Title: Large ribosomal subunit protein eL37 (RPL37) in Homo sapiens (entries 1 to 216 of 433)

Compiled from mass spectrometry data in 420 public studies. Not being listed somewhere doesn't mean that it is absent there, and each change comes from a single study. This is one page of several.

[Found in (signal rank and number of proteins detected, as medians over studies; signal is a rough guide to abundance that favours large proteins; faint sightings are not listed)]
DAOY cells	rank 60 of 7000 (1 study)
SEM cells	rank 170 of 8100 (1 study)
MUTZ-3 cells	rank 170 of 4200 (1 study)
H1792 cells	rank 180 of 2900 (1 study)
T-ALL cells	rank 290 of 7500 (1 study)
SK-MEL-147 cells	rank 300 of 8000 (1 study)
OCI-AML2 cells	rank 190 of 2700 (1 study)
pericytes (Homo sapiens with Human immunodeficiency virus 1 with Severe acute respiratory syndrome coronavirus 2)	rank 300 of 6500 (1 study)
AMO-1 cells	rank 190 of 2600 (1 study)
BLM cells	rank 340 of 7700 (1 study)
pericytes	rank 320 of 6500 (1 study)
NCI-H1975 cells	rank 370 of 7900 (1 study)
pericytes (Homo sapiens with Severe acute respiratory syndrome coronavirus 2)	rank 340 of 6500 (1 study)
KCNR cells	rank 400 of 8700 (1 study)
293T cells (Homo sapiens with Severe acute respiratory syndrome coronavirus 2)	rank 400 of 7600 (1 study)
metastatic pancreatic ductal adenocarcinoma tumor	rank 390 of 7000 (1 study)
MAST109 cells	rank 440 of 8700 (1 study)
KM12 cells	rank 320 of 4300 (1 study)
aortic endothelial cells	rank 310 of 3700 (1 study)
Mast97 cells	rank 540 of 8700 (1 study)
U1 cells (Homo sapiens with Human immunodeficiency virus 1)	rank 470 of 6400 (1 study)
KM12L4a cells	rank 460 of 5600 (1 study)
gastric cancer cell lines	rank 530 of 7500 (1 study)
LPS141 cells	rank 510 of 6600 (1 study)
NCI-H2030 cells	rank 500 of 6200 (1 study)
293T cells	rank 570 of 7600 (1 study)
hematopoietic stem cells	rank 420 of 3500 (1 study)
SK-MEL-2 cells	rank 580 of 6600 (1 study)
Panc 10.05 cells	rank 590 of 5500 (1 study)
ovarian carcinoma	rank 540 of 4400 (1 study)
Ishikawa cells	rank 680 of 6800 (1 study)
keratinocytes	rank 530 of 4000 (2 studies, 290 to 760)
induced hepatocytes	rank 670 of 5900 (1 study)
H9 embryonic stem cells	rank 600 of 4600 (1 study)
luminal progenitor cells	rank 720 of 5800 (1 study)
trophectoderm-like cells	rank 900 of 8600 (1 study)
nasal epithelium ALI culture (Homo sapiens with Severe acute respiratory syndrome coronavirus 2)	rank 650 of 4300 (1 study)
low-grade serous ovarian carcinoma cell lines	rank 770 of 5500 (1 study)
A431 cells	rank 930 of 8000 (2 studies, 360 to 1500)
Calu-3 cells	rank 900 of 7400 (1 study)
valve interstitial cells	rank 920 of 7600 (1 study)
nasal epithelium ALI culture	rank 700 of 4300 (1 study)
OKF6/TERT1 cells	rank 680 of 4100 (1 study)
colon	rank 470 of 1900 (3 studies, 21 to 900)
A549-ACE2 cells (Homo sapiens with Severe acute respiratory syndrome-related coronavirus)	rank 820 of 5700 (1 study)
CA1 region of hippocampus	rank 800 of 5300 (1 study)
breast cell lines	rank 540 of 2300 (1 study)
SW480 cells	rank 920 of 6500 (5 studies, 430 to 4100)
HPAC cells	rank 910 of 6100 (1 study)
RMG-1 cells	rank 590 of 2500 (1 study)
MDA-MB-435 cells	rank 530 of 2000 (1 study)
pancreatic stellate cells	rank 380 of 1000 (1 study)
T-REx-293 cells	rank 1100 of 8900 (1 study)
HT-29 cells	rank 1000 of 7100 (2 studies, 860 to 1200)
CHME3 cells	rank 770 of 3800 (1 study)
MM.1S cells	rank 1100 of 7000 (3 studies, 1000 to 5000)
GSC456 glioblastoma stem cells	rank 1100 of 7000 (1 study)
A549 cells (Homo sapiens with Influenza A virus)	rank 1100 of 6600 (2 studies, 660 to 1500)
RH36 cells	rank 860 of 4300 (1 study)
stratum corneum	rank 810 of 3500 (1 study)
ascending colon	rank 670 of 2300 (1 study)
imBMEP-A cells	rank 840 of 3500 (1 study)
perirhinal cortex	rank 1000 of 4900 (1 study)
LNCaP AI cells	rank 1200 of 6700 (1 study)
breast	rank 1100 of 5900 (1 study)
uterine fluid	rank 730 of 2400 (1 study)
hippocampus	rank 1100 of 5300 (1 study)
pancreatic neuroendocrine neoplasm	rank 1300 of 7000 (1 study)
air-liquid interface bronchial epithelial cultures (Homo sapiens with Rhinovirus C)	rank 680 of 1900 (1 study)
RKO cells	rank 1300 of 7000 (3 studies, 180 to 2400)
A549-ACE2 cells	rank 1200 of 6000 (2 studies, 1100 to 1300)
KMS-34 cells	rank 1100 of 4700 (1 study)
MDA-MB-231 cells	rank 1200 of 5600 (17 studies, middle half 890 to 1900)
cartilage chondrocytes	rank 880 of 3100 (1 study)
GP2d cells	rank 1300 of 6700 (1 study)
HCT116 cells	rank 1300 of 6700 (11 studies, middle half 830 to 1600)
pancreatic tumor	rank 1500 of 8200 (2 studies, 960 to 2000)
NCI-H23 cells	rank 1300 of 6100 (2 studies, 1100 to 1500)
THP-1 cells	rank 1300 of 6100 (6 studies, 310 to 3600)
tumor	rank 1300 of 6200 (1 study)
HEK293 cells	rank 1400 of 7000 (16 studies, middle half 840 to 2100)
embryoid bodies	rank 1500 of 7200 (1 study)
RCC4 cells	rank 1400 of 6300 (1 study)
IMR-90 cells	rank 1500 of 7500 (1 study)
SK-MEL-28 cells	rank 1500 of 7000 (2 studies, 740 to 2200)
HEK293T cells (Homo sapiens with Human immunodeficiency virus 1)	rank 520 of 890 (1 study)
rectal cancer	rank 1100 of 4000 (1 study)
Jurkat cells	rank 1400 of 6500 (7 studies, 150 to 3800)
entorhinal cortex	rank 1300 of 4800 (1 study)
BT-20 cells	rank 1600 of 8100 (1 study)
SK-N-SH cells (Homo sapiens with West Nile virus)	rank 1000 of 3200 (1 study)
oral squamous cell carcinoma tissue	rank 760 of 1700 (1 study)
RPMI 8226 cells	rank 1300 of 4900 (1 study)
BT-549 cells	rank 1600 of 7000 (3 studies, 1000 to 2100)
Caco-2 cells (Homo sapiens with Severe acute respiratory syndrome coronavirus 2)	rank 1500 of 6300 (2 studies, 540 to 2500)
A549 cells	rank 1500 of 6200 (13 studies, middle half 870 to 2500)
intestinal organoid monolayers (Homo sapiens with microbial community)	rank 1500 of 6300 (1 study)
HSMM-C3 cells	rank 1200 of 4100 (1 study)
MD55A3 cells	rank 1700 of 7700 (1 study)
VL-17A cells	rank 1500 of 6100 (1 study)
lung	rank 1900 of 9800 (2 studies, 1400 to 2400)
hESC-derived organoids	rank 1600 of 7200 (1 study)
iPSC-derived astrocytes (Homo sapiens with JC polyomavirus)	rank 1700 of 7600 (1 study)
SH-SY5Y cells	rank 1600 of 7000 (9 studies, middle half 1200 to 2800)
SK-N-SH cells (Homo sapiens with Japanese encephalitis virus)	rank 1100 of 3200 (1 study)
prostate cancer cells	rank 1800 of 8400 (2 studies, 1200 to 2400)
SK-N-SH cells	rank 1200 of 3300 (1 study)
22Rv1 cells	rank 1700 of 6700 (3 studies, 570 to 3700)
BE(2)-C cells	rank 1200 of 3500 (1 study)
Huh7 cells	rank 1700 of 6900 (5 studies, 400 to 2800)
kidney tubular epithelial cells	rank 2000 of 9200 (1 study)
fibroblasts (Homo sapiens with Human betaherpesvirus 5)	rank 1700 of 6900 (1 study)
HLE-B3 cells	rank 1400 of 4600 (1 study)
A549-ACE2 cells (Homo sapiens with Severe acute respiratory syndrome coronavirus 2)	rank 1600 of 6000 (2 studies, 1300 to 2000)
NLF cells	rank 1300 of 3600 (1 study)
HEK293T cells	rank 1600 of 5600 (13 studies, middle half 1300 to 2800)
MCF10A cells	rank 1700 of 6400 (4 studies, 1200 to 4400)
liver spheroids	rank 790 of 1300 (1 study)
adrenal gland	rank 1700 of 6300 (1 study)
N/TERT keratinocytes	rank 1500 of 4700 (1 study)
intestinal organoid monolayers	rank 1700 of 6300 (1 study)
Huh7 cells (Homo sapiens with Severe acute respiratory syndrome coronavirus 2)	rank 1700 of 5900 (2 studies, 420 to 2900)
LS180 cells	rank 2300 of 11000 (1 study)
peripheral blood mononuclear cells	rank 1700 of 6100 (2 studies, 1500 to 1900)
bone marrow mesenchymal stem cells	rank 1600 of 5500 (2 studies)
A549 cells (Homo sapiens with Simian adenovirus Y25 with Severe acute respiratory syndrome coronavirus 2)	rank 1800 of 6400 (1 study)
SUM159PT cells	rank 1700 of 5600 (3 studies, 1500 to 1800)
myoblasts (Homo sapiens with Zika virus)	rank 1300 of 3300 (1 study)
3D bone model	rank 1300 of 3300 (1 study)
Huh7 cells (Homo sapiens with MERS coronavirus)	rank 1900 of 6900 (1 study)
MelJuSo cells	rank 1800 of 6700 (1 study)
stem cell-derived cerebral organoids	rank 1700 of 5600 (1 study)
MCF7 cells	rank 1900 of 6900 (9 studies, middle half 740 to 4200)
1321N1 cells	rank 2400 of 11000 (1 study)
Hs 578T cells	rank 1800 of 5800 (1 study)
hTERT RPE-1 cells	rank 2000 of 7100 (1 study)
MOLT-4 cells	rank 1700 of 5600 (2 studies, 1500 to 2000)
iPSC-derived cardioids	rank 1600 of 4600 (1 study)
HEL cells	rank 1700 of 5500 (1 study)
SW620 cells	rank 1900 of 6800 (3 studies, 500 to 2900)
proximal tubular epithelial cells	rank 1900 of 6400 (1 study)
A549 cells (Homo sapiens with Human adenovirus C serotype 5)	rank 1800 of 5600 (1 study)
SiHa cells (Homo sapiens with Human papillomavirus type 16)	rank 1500 of 3900 (1 study)
OCI-AML3 cells	rank 1300 of 2900 (1 study)
exocrine pancreas parenchyma	rank 1200 of 2500 (1 study)
A549 cells (Homo sapiens with Severe acute respiratory syndrome coronavirus 2)	rank 1800 of 6000 (2 studies, 1800 to 1900)
SK-BR-3 cells	rank 1800 of 5600 (1 study)
T47D cells	rank 1800 of 5900 (3 studies, 850 to 2200)
myoblasts	rank 1400 of 3400 (1 study)
SK-OV-3 cells	rank 1600 of 4400 (2 studies, 1100 to 2100)
K562 cells	rank 2000 of 6900 (9 studies, middle half 850 to 2200)
MIA PaCa-2 cells	rank 2000 of 6500 (4 studies, 1400 to 3800)
U-937 cells	rank 1700 of 4600 (6 studies, 150 to 2700)
PANC-1 and stellate cell co-culture	rank 1100 of 2200 (1 study)
neuroblastoma cells	rank 1500 of 3800 (1 study)
RD cells	rank 1800 of 5100 (1 study)
NALM-6 cells	rank 2300 of 8100 (1 study)
MDA-MB-231-LM2 cells	rank 1900 of 5600 (1 study)
MV4-11 cells	rank 1700 of 4600 (2 studies, 170 to 3300)
SeAx cells	rank 1500 of 3500 (1 study)
pancreatic cancer cells	rank 2000 of 6300 (1 study)
MDA-MB-468 cells	rank 2100 of 6700 (3 studies, 1600 to 3800)
HAP1 cells	rank 2100 of 6700 (8 studies, middle half 1200 to 2700)
embryonic stem cells	rank 2500 of 9300 (2 studies, 2000 to 3000)
WM-266-4 cells	rank 1300 of 2500 (1 study)
U2OS cells	rank 1900 of 5500 (4 studies, 1300 to 3000)
AC16 cells (Homo sapiens with Severe acute respiratory syndrome coronavirus 2)	rank 1700 of 4400 (1 study)
PSN1 cells	rank 2500 of 8900 (1 study)
LUHMES cells	rank 1800 of 4700 (2 studies, 1300 to 2400)
esophagus	rank 2100 of 6000 (1 study)
hepatocytes	rank 1600 of 3400 (2 studies, 1100 to 2000)
THP-1 cells (Homo sapiens with Semliki Forest virus)	rank 1900 of 4900 (1 study)
A673 cells	rank 2100 of 5900 (2 studies, 1400 to 2700)
SCC-25 cells	rank 1600 of 3300 (1 study)
cancer-associated fibroblasts	rank 2200 of 6400 (1 study)
OV231 cells	rank 2300 of 7200 (1 study)
giant cell tumor of bone cells	rank 2300 of 7000 (1 study)
skin	rank 1800 of 4300 (2 studies, 1800 to 1900)
Huh7 cells (Homo sapiens with SARS coronavirus)	rank 2300 of 6500 (1 study)
osteosarcoma cells	rank 2400 of 7100 (1 study)
cerebral cortex	rank 2200 of 5600 (1 study)
JeKo-1 cells	rank 2200 of 5500 (1 study)
placental villi	rank 1600 of 3200 (1 study)
pancreatic islets	rank 2200 of 5800 (2 studies, 620 to 3800)
OVCAR-3 cells	rank 2500 of 7300 (1 study)
CD4+ T cells	rank 2000 of 4900 (2 studies, 590 to 3500)
NBL-S cells	rank 1800 of 3900 (1 study)
HT-1080 cells	rank 2500 of 6900 (2 studies, 1900 to 3000)
prostate	rank 1500 of 2500 (1 study)
B-ALL cells	rank 1300 of 1800 (1 study)
HSC-6 cells	rank 1700 of 3200 (1 study)
astrocytes (Homo sapiens with Severe acute respiratory syndrome coronavirus 2)	rank 2200 of 5600 (1 study)
induced pluripotent stem cells	rank 2600 of 7500 (4 studies, 380 to 4700)
astrocytes (Homo sapiens with Human immunodeficiency virus 1 with Severe acute respiratory syndrome coronavirus 2)	rank 2200 of 5600 (1 study)
right atrium	rank 2200 of 5200 (1 study)
medulloblastoma	rank 2800 of 8200 (1 study)
Ewing sarcoma xenograft tumors (Homo sapiens with Mus musculus)	rank 2300 of 5600 (1 study)
PC-3 cells	rank 2600 of 7000 (2 studies, 1700 to 3500)
medulloblastoma tumor	rank 2800 of 8300 (1 study)
testis	rank 2300 of 5700 (1 study)
N/TERT-1 keratinocytes	rank 2600 of 6900 (1 study)
SCC61 cells	rank 1800 of 3300 (1 study)
TIG-3 cells	rank 2600 of 6700 (1 study)
exocrine pancreas	rank 2600 of 6700 (1 study)
melanoma	rank 2700 of 7400 (2 studies, 2400 to 3000)
HFFF-TERT fibroblasts (Homo sapiens with human cytomegalovirus)	rank 2700 of 7300 (1 study)
osteoblasts	rank 2700 of 7100 (1 study)
placental villi (Homo sapiens with Zika virus)	rank 1800 of 3200 (1 study)
BT-474 cells	rank 2500 of 5800 (2 studies, 2200 to 2700)
A2780 cells	rank 2800 of 7600 (2 studies, 1200 to 4400)
Calu-3 cells (Homo sapiens with Severe acute respiratory syndrome coronavirus 2)	rank 2800 of 7400 (2 studies, 860 to 4800)
peripheral blood AML blasts	rank 2400 of 5500 (1 study)
A-498 cells	rank 2800 of 7400 (1 study)
neural progenitor cells	rank 2300 of 4700 (2 studies, 1300 to 3200)
EGI-1 cells	rank 2600 of 5800 (1 study)
intermediate monocytes	rank 2200 of 4100 (1 study)